## Rattus norvegicus Pecr, Peroxisomal trans-2-enoyl-CoA reductase [Q9WVK3]

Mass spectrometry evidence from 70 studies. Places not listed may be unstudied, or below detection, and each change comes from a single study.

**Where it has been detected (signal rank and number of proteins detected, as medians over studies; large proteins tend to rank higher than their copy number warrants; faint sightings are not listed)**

- primary hepatocytes  #35 of 2200 (1 study)
- kidney tubules  #130 of 5900 (1 study)
- liver  #120 of 3000 (14 studies, middle half 96 to 170)
- glomerulus  #210 of 6200 (1 study)
- kidney  #290 of 4000 (6 studies, 260 to 720)
- liver microtissues  #180 of 880 (1 study)
- bronchoalveolar lavage fluid  #260 of 1100 (1 study)
- heart ventricle  #430 of 2100 (1 study)
- left ventricle  #780 of 5400 (1 study)
- right ventricle  #840 of 5300 (1 study)
- heart  #710 of 3100 (12 studies, middle half 570 to 860)
- submandibular gland  #880 of 4700 (1 study)
- heart left ventricle  #840 of 3300 (4 studies, 630 to 1400)
- Sertoli cells  #990 of 4400 (1 study)
- right atrium  #1300 of 5700 (1 study)
- lung  #1200 of 5100 (3 studies, 1200 to 1900)
- left atrium  #1600 of 5600 (1 study)
- NR8383 cells  #1800 of 6000 (1 study)
- testis  #1300 of 3000 (4 studies, 1200 to 2500)
- medial prefrontal cortex  #1700 of 4500 (1 study)
- NR8383 macrophages  #910 of 1300 (1 study)
- R28 cells  #1600 of 4200 (1 study)
- cerebellar white matter  #1900 of 4900 (1 study)
- cerebellum molecular layer  #2000 of 5100 (1 study)
- INS-1 832/13 cells  #1700 of 3200 (1 study)
- cochlea  #1400 of 2000 (1 study)
- skeletal muscle  #1500 of 2600 (2 studies, 850 to 2200)
- frontal cortex  #2500 of 6700 (1 study)
- trigeminal ganglion  #2200 of 4800 (1 study)
- atrial cardiomyocytes  #2100 of 4400 (1 study)
- lateral septum  #2000 of 3800 (1 study)
- cerebral cortex  #2000 of 3900 (1 study)
- brain  #1800 of 2800 (5 studies, 1600 to 3500)
- spinal cord  #2600 of 6200 (3 studies, 1800 to 4800)
- spleen  #1700 of 2600 (1 study)
- medial amygdala  #2200 of 4500 (1 study)
- cardiomyocytes  #2500 of 5500 (1 study)
- cultured neuronal cells  #2700 of 6300 (1 study)
- neurointermediate lobe of pituitary  #2900 of 7400 (2 studies, 2400 to 3400)
- thymus  #2200 of 3800 (1 study)
- nucleus accumbens  #2700 of 5900 (2 studies, 2000 to 3400)
- hippocampus  #2700 of 5600 (5 studies, 2300 to 3700)
- spermatocytes  #2400 of 4300 (1 study)
- spermatids  #2800 of 4200 (1 study)
- INS-1 cells  #3400 of 5000 (1 study)
- bone marrow mesenchymal stromal cells  #4100 of 7300 (1 study)
- INS-1E cells  #5000 of 10000 (1 study)
- primitive heart tube  #4700 of 7100 (1 study)

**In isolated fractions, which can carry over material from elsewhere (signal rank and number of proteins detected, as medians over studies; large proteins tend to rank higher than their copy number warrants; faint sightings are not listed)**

- liver, microsomes  #1100 of 5400 (1 study)
- frontal cortex, synaptosomes  #1900 of 6700 (1 study)
- INS-1E cells, membranes  #2700 of 9300 (1 study)

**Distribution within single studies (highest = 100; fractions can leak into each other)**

- left ventricle 100, right ventricle 81, right atrium 37, left atrium 30
- liver 100, kidney 28, heart 7, skeletal muscle 5, down to spleen 1
- kidney 100, lung 21, testis 15, skeletal muscle 14
- liver 100, kidney 34, testis 6, brain 5
- fractions of INS-1E cells: membranes 100, whole 36, nucleus 25

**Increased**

- 7-day myotubes vs undifferentiated myoblasts [membrane-enriched fraction of rat L6 myoblast cell line differentiated into myotubes]: 1.8x (n=3)
- 2 µM tebufenpyrad (24 h) vs DMSO solvent control [culture medium (secretome) of primary rat hepatocytes]: 1.5x (n=3)

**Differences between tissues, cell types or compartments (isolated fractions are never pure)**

- brain vs liver [Rattus norvegicus]: 21x lower (n=3)
- membrane fraction vs total lysate [Rattus norvegicus INS-1E cells]: 2.2x higher (n=3)
- kidney vs lung [Rattus norvegicus]: 12x higher (n=8, technical repeats)
- kidney vs liver [Rattus norvegicus]: 3x lower (n=3)
- tubules vs glomeruli, after ex vivo perifusion [Rattus norvegicus]: 2.2x higher (n=3)
- left atrium vs left ventricle [heart tissue of rats]: 3.3x lower (n=3)
- liver vs brain [Rattus norvegicus]: 50x higher (n=8, technical repeats)
- lung vs kidney [Rattus norvegicus]: 5x lower (n=4)
- skeletal muscle vs liver, both fresh frozen [Rattus norvegicus]: 32x lower (n=4)
- right atrium vs right ventricle [heart tissue of rats]: 2x lower (n=3)
- leg muscle vs kidney [Rattus norvegicus]: 6.7x lower (n=4)
- testis vs liver, both fresh frozen [Rattus norvegicus]: 25x lower (n=4)
- testis vs kidney [Rattus norvegicus]: 6.4x lower (n=4)
- testis vs liver [Rattus norvegicus]: 15x lower (n=3)